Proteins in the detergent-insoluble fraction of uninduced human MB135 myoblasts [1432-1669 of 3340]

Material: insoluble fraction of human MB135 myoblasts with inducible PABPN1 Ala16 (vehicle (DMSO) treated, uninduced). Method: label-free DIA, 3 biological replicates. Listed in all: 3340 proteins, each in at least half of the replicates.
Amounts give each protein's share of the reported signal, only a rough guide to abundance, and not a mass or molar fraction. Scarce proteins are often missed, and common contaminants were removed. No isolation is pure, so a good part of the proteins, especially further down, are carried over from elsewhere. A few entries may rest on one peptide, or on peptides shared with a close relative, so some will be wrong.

| rank | gene | description | abundance (ppm) |
| --- | --- | --- | --- |
| 1432 | BRD3 | Bromodomain-containing protein 3 | 15 |
| 1433 | CSTB | Cystatin-B | 15 |
| 1434 | DSTN | Destrin | 15 |
| 1435 | EIF3B | Eukaryotic translation initiation factor 3 subunit B | 15 |
| 1436 | SLTM | SAFB-like transcription modulator | 15 |
| 1437 | OGDH | 2-oxoglutarate dehydrogenase complex component E1 | 15 |
| 1438 | BCAS2 | Pre-mRNA-splicing factor SPF27 | 15 |
| 1439 | LRP1 | Prolow-density lipoprotein receptor-related protein 1 | 15 |
| 1440 | PDLIM5 | PDZ and LIM domain protein 5 | 15 |
| 1441 | COLGALT1 | Procollagen galactosyltransferase 1 | 15 |
| 1442 | TOM1L2 | TOM1-like protein 2 | 15 |
| 1443 | EIF3H | Eukaryotic translation initiation factor 3 subunit H | 15 |
| 1444 | EPDR1 | Mammalian ependymin-related protein 1 | 15 |
| 1445 | AIP | AH receptor-interacting protein | 15 |
| 1446 | CCT4 | T-complex protein 1 subunit delta | 15 |
| 1447 | CD58 | Lymphocyte function-associated antigen 3 | 15 |
| 1448 | RO60 | RNA-binding protein RO60 | 15 |
| 1449 | SLFN5 | Schlafen family member 5 | 15 |
| 1450 | IGF2BP3/IGF2BP1/IGF2BP2 | Insulin-like growth factor 2 mRNA-binding protein 3 | 15 |
| 1451 | TIAL1 | Nucleolysin TIAR | 15 |
| 1452 | LAMTOR3 | Ragulator complex protein LAMTOR3 | 15 |
| 1453 | DNMT1 | DNA (cytosine-5)-methyltransferase 1 | 15 |
| 1454 | MCM5 | DNA replication licensing factor MCM5 | 15 |
| 1455 | SERPINB6 | Serpin B6 | 15 |
| 1456 | SPATS2L | SPATS2-like protein | 15 |
| 1457 | SCAF4 | SR-related and CTD-associated factor 4 | 15 |
| 1458 | RAE1 | mRNA export factor RAE1 | 15 |
| 1459 | SUMO1 | Small ubiquitin-related modifier 1 | 15 |
| 1460 | ZMYM3/ZMYM4 | Zinc finger MYM-type protein 3 | 15 |
| 1461 | KMT5A | N-lysine methyltransferase KMT5A | 15 |
| 1462 | ESD | S-formylglutathione hydrolase | 15 |
| 1463 | STRAP | Serine-threonine kinase receptor-associated protein | 15 |
| 1464 | POP7 | Ribonuclease P protein subunit p20 | 15 |
| 1465 | VPS72 | Vacuolar protein sorting-associated protein 72 homolog | 15 |
| 1466 | PRDM10 | PR domain zinc finger protein 10 | 15 |
| 1467 | CAVIN4 | Caveolae-associated protein 4 | 15 |
| 1468 | AKR7A2 | Aflatoxin B1 aldehyde reductase member 2 | 15 |
| 1469 | KPNA1 | Importin subunit alpha-5 | 15 |
| 1470 | CSNK1A1 | Casein kinase I isoform alpha | 15 |
| 1471 | PPFIBP1 | Liprin-beta-1 | 14 |
| 1472 | PDAP1 | 28 kDa heat- and acid-stable phosphoprotein | 14 |
| 1473 | NOP10 | H/ACA ribonucleoprotein complex subunit 3 | 14 |
| 1474 | CEP192 | Centrosomal protein of 192 kDa | 14 |
| 1475 | SORBS1 | Sorbin and SH3 domain-containing protein 1 | 14 |
| 1476 | ZBTB45/ZBTB20 | Zinc finger and BTB domain-containing protein 45 | 14 |
| 1477 | HEXB | Beta-hexosaminidase subunit beta | 14 |
| 1478 | DARS1 | Aspartate--tRNA ligase, cytoplasmic | 14 |
| 1479 | EPS8 | Epidermal growth factor receptor kinase substrate 8 | 14 |
| 1480 | GPD2 | Glycerol-3-phosphate dehydrogenase, mitochondrial | 14 |
| 1481 | NCKAP1 | Nck-associated protein 1 | 14 |
| 1482 | LGALS3BP | Galectin-3-binding protein | 14 |
| 1483 | CSNK1D | Casein kinase I isoform delta | 14 |
| 1484 | VPS35 | Vacuolar protein sorting-associated protein 35 | 14 |
| 1485 | NDUFA10 | NADH dehydrogenase [ubiquinone] 1 alpha subcomplex subunit 10, mitochondrial | 14 |
| 1486 | GNAI3 | Guanine nucleotide-binding protein G(i) subunit alpha-3 | 14 |
| 1487 | RBM4B/RBM4 | RNA-binding protein 4B | 14 |
| 1488 | IARS1 | Isoleucine--tRNA ligase, cytoplasmic | 14 |
| 1489 | SDC4 | Syndecan-4 | 14 |
| 1490 | AP2A2/AP2A1 | AP-2 complex subunit alpha-2 | 14 |
| 1491 | BRPF1 | Peregrin | 14 |
| 1492 | DNM1L | Dynamin-1-like protein | 14 |
| 1493 | LBR | Delta(14)-sterol reductase LBR | 14 |
| 1494 | ALDH7A1 | Alpha-aminoadipic semialdehyde dehydrogenase | 14 |
| 1495 | TUBB1 | Tubulin beta-1 chain | 14 |
| 1496 | AKR1A1 | Aldo-keto reductase family 1 member A1 | 14 |
| 1497 | SNIP1 | Smad nuclear-interacting protein 1 | 14 |
| 1498 | DST | Dystonin | 14 |
| 1499 | KIF4A | Chromosome-associated kinesin KIF4A | 14 |
| 1500 | GYG1 | Glycogenin-1 | 14 |
| 1501 | NQO1 | NAD(P)H dehydrogenase [quinone] 1 | 14 |
| 1502 | CAPNS1 | Calpain small subunit 1 | 14 |
| 1503 | SMCHD1 | Structural maintenance of chromosomes flexible hinge domain-containing protein 1 | 14 |
| 1504 | CEP63 | Centrosomal protein of 63 kDa | 14 |
| 1505 | MCM3AP | Germinal-center associated nuclear protein | 14 |
| 1506 | ITGB3 | Integrin beta-3 | 14 |
| 1507 | TRAP1 | Heat shock protein 75 kDa, mitochondrial | 14 |
| 1508 | SPARC | SPARC | 14 |
| 1509 | KIFC1 | Kinesin-like protein KIFC1 | 14 |
| 1510 | PLD3 | 5'-3' exonuclease PLD3 | 14 |
| 1511 | RAB6A | Ras-related protein Rab-6A | 14 |
| 1512 | CAPRIN1 | Caprin-1 | 14 |
| 1513 | SLC3A2 | Amino acid transporter heavy chain SLC3A2 | 14 |
| 1514 | SLC1A3 | Excitatory amino acid transporter 1 | 14 |
| 1515 | GABARAPL2 | Gamma-aminobutyric acid receptor-associated protein-like 2 | 14 |
| 1516 | PRKCSH | Glucosidase 2 subunit beta | 14 |
| 1517 | GTF3C1 | General transcription factor 3C polypeptide 1 | 14 |
| 1518 | PRR14 | Proline-rich protein 14 | 14 |
| 1519 | TAF15 | TATA-binding protein-associated factor 2N | 14 |
| 1520 | USP5 | Ubiquitin carboxyl-terminal hydrolase 5 | 14 |
| 1521 | CHD1L | Chromodomain-helicase-DNA-binding protein 1-like | 14 |
| 1522 | IDH3A | Isocitrate dehydrogenase [NAD] subunit alpha, mitochondrial | 14 |
| 1523 | SYMPK | Symplekin | 14 |
| 1524 | POLR2G | DNA-directed RNA polymerase II subunit RPB7 | 14 |
| 1525 | COX5A | Cytochrome c oxidase subunit 5A, mitochondrial | 14 |
| 1526 | POLB | DNA polymerase beta | 14 |
| 1527 | TPP1 | Tripeptidyl-peptidase 1 | 14 |
| 1528 | RAB5C | Ras-related protein Rab-5C | 14 |
| 1529 | OSTC | Oligosaccharyltransferase complex subunit OSTC | 14 |
| 1530 | THOC1 | THO complex subunit 1 | 14 |
| 1531 | PDS5A | Sister chromatid cohesion protein PDS5 homolog A | 14 |
| 1532 | LACTB | Serine beta-lactamase-like protein LACTB, mitochondrial | 14 |
| 1533 | YTHDC1 | YTH domain-containing protein 1 | 14 |
| 1534 | NSMCE2 | E3 SUMO-protein ligase NSE2 | 14 |
| 1535 | NDUFA13 | NADH dehydrogenase [ubiquinone] 1 alpha subcomplex subunit 13 | 14 |
| 1536 | LARP1 | La-related protein 1 | 14 |
| 1537 | NUP188 | Nucleoporin NUP188 | 14 |
| 1538 | PSMA5 | Proteasome subunit alpha type-5 | 13 |
| 1539 | MAD2L2 | Mitotic spindle assembly checkpoint protein MAD2B | 13 |
| 1540 | SMAD3/SMAD2 | Mothers against decapentaplegic homolog 3 | 13 |
| 1541 | PNPLA6 | Patatin-like phospholipase domain-containing protein 6 | 13 |
| 1542 | TMEM201 | Transmembrane protein 201 | 13 |
| 1543 | SREK1 | Splicing regulatory glutamine/lysine-rich protein 1 | 13 |
| 1544 | SMARCD2 | SWI/SNF-related matrix-associated actin-dependent regulator of chromatin subfamily D member 2 | 13 |
| 1545 | ERLIN2 | Erlin-2 | 13 |
| 1546 | WDR33 | pre-mRNA 3' end processing protein WDR33 | 13 |
| 1547 | DECR2 | Peroxisomal 2,4-dienoyl-CoA reductase [(3E)-enoyl-CoA-producing] | 13 |
| 1548 | NUP214 | Nuclear pore complex protein Nup214 | 13 |
| 1549 | MRC2 | C-type mannose receptor 2 | 13 |
| 1550 | NKTR | NK-tumor recognition protein | 13 |
| 1551 | CDK11B | Cyclin-dependent kinase 11B | 13 |
| 1552 | RFC1 | Replication factor C subunit 1 | 13 |
| 1553 | CYC1 | Cytochrome c1, heme protein, mitochondrial | 13 |
| 1554 | PDCD6IP | Programmed cell death 6-interacting protein | 13 |
| 1555 | PFKP | ATP-dependent 6-phosphofructokinase, platelet type | 13 |
| 1556 | NDUFS7 | NADH dehydrogenase [ubiquinone] iron-sulfur protein 7, mitochondrial | 13 |
| 1557 | SOD2 | Superoxide dismutase [Mn], mitochondrial | 13 |
| 1558 | SOD1 | Superoxide dismutase [Cu-Zn] | 13 |
| 1559 | CKAP5 | Cytoskeleton-associated protein 5 | 13 |
| 1560 | PPP3CB/PPP3CC/PPP3CA | Serine/threonine-protein phosphatase 2B catalytic subunit beta isoform | 13 |
| 1561 | NUP62 | Nuclear pore glycoprotein p62 | 13 |
| 1562 | YES1/SRC | Tyrosine-protein kinase Yes | 13 |
| 1563 | NFRKB | Nuclear factor related to kappa-B-binding protein | 13 |
| 1564 | CTBP1 | C-terminal-binding protein 1 | 13 |
| 1565 | PGRMC1 | Membrane-associated progesterone receptor component 1 | 13 |
| 1566 | GRPEL1 | GrpE protein homolog 1, mitochondrial | 13 |
| 1567 | PLOD3 | Multifunctional procollagen lysine hydroxylase and glycosyltransferase LH3 | 13 |
| 1568 | PYGL | Glycogen phosphorylase, liver form | 13 |
| 1569 | CBX6 | Chromobox protein homolog 6 | 13 |
| 1570 | EIF3F | Eukaryotic translation initiation factor 3 subunit F | 13 |
| 1571 | ABCF1 | ATP-binding cassette sub-family F member 1 | 13 |
| 1572 | CDK1 | Cyclin-dependent kinase 1 | 13 |
| 1573 | EPHX1 | Epoxide hydrolase 1 | 13 |
| 1574 | HSDL2 | Hydroxysteroid dehydrogenase-like protein 2 | 13 |
| 1575 | CCN2 | CCN family member 2 | 13 |
| 1576 | MCM3 | DNA replication licensing factor MCM3 | 13 |
| 1577 | HLA-A | HLA class I histocompatibility antigen, A alpha chain | 13 |
| 1578 | INTS7 | Integrator complex subunit 7 | 13 |
| 1579 | RLF | Zinc finger protein Rlf | 13 |
| 1580 | DLD | Dihydrolipoyl dehydrogenase, mitochondrial | 13 |
| 1581 | GLUD1 | Glutamate dehydrogenase 1, mitochondrial | 13 |
| 1582 | LMAN2 | Vesicular integral-membrane protein VIP36 | 13 |
| 1583 | DCTN2 | Dynactin subunit 2 | 13 |
| 1584 | TKFC | Triokinase/FMN cyclase | 13 |
| 1585 | MCM2 | DNA replication licensing factor MCM2 | 13 |
| 1586 | TSPYL1 | Testis-specific Y-encoded-like protein 1 | 13 |
| 1587 | DYNC1LI1 | Cytoplasmic dynein 1 light intermediate chain 1 | 13 |
| 1588 | PLGRKT | Plasminogen receptor (KT) | 13 |
| 1589 | ARHGAP1 | Rho GTPase-activating protein 1 | 13 |
| 1590 | RRAS | Ras-related protein R-Ras | 13 |
| 1591 | AGPAT5 | 1-acyl-sn-glycerol-3-phosphate acyltransferase epsilon | 13 |
| 1592 | CD82 | CD82 antigen | 13 |
| 1593 | RGPD3/RGPD4 | RanBP2-like and GRIP domain-containing protein 3 | 13 |
| 1594 | NTM | Neurotrimin | 13 |
| 1595 | ATF7 | Cyclic AMP-dependent transcription factor ATF-7 | 13 |
| 1596 | FBXW11 | F-box/WD repeat-containing protein 11 | 13 |
| 1597 | TXNDC5 | Thioredoxin domain-containing protein 5 | 13 |
| 1598 | ARHGEF2 | Rho guanine nucleotide exchange factor 2 | 13 |
| 1599 | POLR1A | DNA-directed RNA polymerase I subunit RPA1 | 13 |
| 1600 | GP1BB | Platelet glycoprotein Ib beta chain | 13 |
| 1601 | ASH2L | Set1/Ash2 histone methyltransferase complex subunit ASH2 | 13 |
| 1602 | APOOL | MICOS complex subunit MIC27 | 13 |
| 1603 | NDUFB6 | NADH dehydrogenase [ubiquinone] 1 beta subcomplex subunit 6 | 13 |
| 1604 | NCOR2 | Nuclear receptor corepressor 2 | 13 |
| 1605 | BPTF | Nucleosome-remodeling factor subunit BPTF | 13 |
| 1606 | GRWD1 | Glutamate-rich WD repeat-containing protein 1 | 13 |
| 1607 | GREM1 | Gremlin-1 | 12 |
| 1608 | NDUFV1 | NADH dehydrogenase [ubiquinone] flavoprotein 1, mitochondrial | 12 |
| 1609 | LSM6 | U6 snRNA-associated Sm-like protein LSm6 | 12 |
| 1610 | SNRPC | U1 small nuclear ribonucleoprotein C | 12 |
| 1611 | FAM50A | Protein FAM50A | 12 |
| 1612 | LUC7L/LUC7L2 | Putative RNA-binding protein Luc7-like 1 | 12 |
| 1613 | ZNF346 | Zinc finger protein 346 | 12 |
| 1614 | PPP1R9B | Neurabin-2 | 12 |
| 1615 | DDX51 | ATP-dependent RNA helicase DDX51 | 12 |
| 1616 | KRTCAP2 | Dolichyl-diphosphooligosaccharide--protein glycosyltransferase subunit KCP2 | 12 |
| 1617 | CAT | Catalase | 12 |
| 1618 | PPIH | Peptidyl-prolyl cis-trans isomerase H | 12 |
| 1619 | SAP130 | Histone deacetylase complex subunit SAP130 | 12 |
| 1620 | PAF1 | RNA polymerase II-associated factor 1 homolog | 12 |
| 1621 | NAPA | Alpha-soluble NSF attachment protein | 12 |
| 1622 | B2M | Beta-2-microglobulin | 12 |
| 1623 | MLEC | Malectin | 12 |
| 1624 | OGT | UDP-N-acetylglucosamine--peptide N-acetylglucosaminyltransferase 110 kDa subunit | 12 |
| 1625 | ZEB1 | Zinc finger E-box-binding homeobox 1 | 12 |
| 1626 | MCU | Calcium uniporter protein, mitochondrial | 12 |
| 1627 | TMX3 | Protein disulfide-isomerase TMX3 | 12 |
| 1628 | ZCCHC8 | Zinc finger CCHC domain-containing protein 8 | 12 |
| 1629 | NPEPPS | Puromycin-sensitive aminopeptidase | 12 |
| 1630 | TUBB2A | Tubulin beta-2A chain | 12 |
| 1631 | NDUFB10 | NADH dehydrogenase [ubiquinone] 1 beta subcomplex subunit 10 | 12 |
| 1632 | PSMB5 | Proteasome subunit beta type-5 | 12 |
| 1633 | RMDN3 | Regulator of microtubule dynamics protein 3 | 12 |
| 1634 | NAP1L4 | Nucleosome assembly protein 1-like 4 | 12 |
| 1635 | TMED2 | Transmembrane emp24 domain-containing protein 2 | 12 |
| 1636 | TRAM1 | Translocating chain-associated membrane protein 1 | 12 |
| 1637 | EXOSC1 | Exosome complex component CSL4 | 12 |
| 1638 | UBE2V1/UBE2V2 | Ubiquitin-conjugating enzyme E2 variant 1 | 12 |
| 1639 | ESYT1 | Extended synaptotagmin-1 | 12 |
| 1640 | PELO | Protein pelota homolog | 12 |
| 1641 | SYNE3 | Nesprin-3 | 12 |
| 1642 | FARSB | Phenylalanine--tRNA ligase beta subunit | 12 |
| 1643 | MOGS | Mannosyl-oligosaccharide glucosidase | 12 |
| 1644 | EDF1 | Endothelial differentiation-related factor 1 | 12 |
| 1645 | RIF1 | Telomere-associated protein RIF1 | 12 |
| 1646 | COX7A2 | Cytochrome c oxidase subunit 7A2, mitochondrial | 12 |
| 1647 | MTHFD1L | Monofunctional C1-tetrahydrofolate synthase, mitochondrial | 12 |
| 1648 | POLR1B | DNA-directed RNA polymerase I subunit RPA2 | 12 |
| 1649 | S100A8 | Protein S100-A8 | 12 |
| 1650 | JCHAIN | Immunoglobulin J chain | 12 |
| 1651 | NUFIP2 | FMR1-interacting protein NUFIP2 | 12 |
| 1652 | SYNC | Syncoilin | 12 |
| 1653 | SMC2 | Structural maintenance of chromosomes protein 2 | 12 |
| 1654 | UBL5 | Ubiquitin-like protein 5 | 12 |
| 1655 | DNTTIP1 | Deoxynucleotidyltransferase terminal-interacting protein 1 | 12 |
| 1656 | ZEB2 | Zinc finger E-box-binding homeobox 2 | 12 |
| 1657 | RDX | Radixin | 12 |
| 1658 | PPA2 | Inorganic pyrophosphatase 2, mitochondrial | 12 |
| 1659 | CAPRIN2 | Caprin-2 | 12 |
| 1660 | MT-ND6 | NADH-ubiquinone oxidoreductase chain 6 | 12 |
| 1661 | CCT6B | T-complex protein 1 subunit zeta-2 | 12 |
| 1662 | LAMP2 | Lysosome-associated membrane glycoprotein 2 | 12 |
| 1663 | MBOAT7 | Membrane-bound acylglycerophosphatidylinositol O-acyltransferase MBOAT7 | 12 |
| 1664 | WBP11 | WW domain-binding protein 11 | 12 |
| 1665 | LARS1 | Leucine--tRNA ligase, cytoplasmic | 12 |
| 1666 | ADRM1 | Proteasomal ubiquitin receptor ADRM1 | 12 |
| 1667 | ARID1B | AT-rich interactive domain-containing protein 1B | 12 |
| 1668 | GBE1 | 1,4-alpha-glucan-branching enzyme | 12 |
| 1669 | ANLN | Anillin | 12 |